Title: TKT (Transketolase) in Salmo salar [C0HBD6]

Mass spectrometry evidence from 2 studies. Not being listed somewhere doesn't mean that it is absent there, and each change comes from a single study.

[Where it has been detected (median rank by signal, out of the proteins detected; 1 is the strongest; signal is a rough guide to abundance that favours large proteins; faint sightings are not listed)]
• skin mucus | #30 of 860 (1 study)
• cerebellum | #240 of 9300 (1 study)
• optic tectum | #850 of 9400 (1 study)
• pituitary gland | #1400 of 9400 (1 study)
• medulla oblongata | #1500 of 9100 (1 study)
• telencephalon | #1900 of 9700 (1 study)